**E3 ubiquitin-protein ligase, putative (PF3D7_0316900), Plasmodium falciparum**

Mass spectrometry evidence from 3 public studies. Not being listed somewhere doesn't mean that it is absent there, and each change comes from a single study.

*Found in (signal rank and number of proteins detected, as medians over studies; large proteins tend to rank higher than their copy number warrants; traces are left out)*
gametocytes	#1800 of 4300 (1 study)
cultured cells	#1900 of 3800 (2 studies, 1600 to 2300)
asexual blood stage (Plasmodium falciparum with Homo sapiens)	#3000 of 5900 (1 study)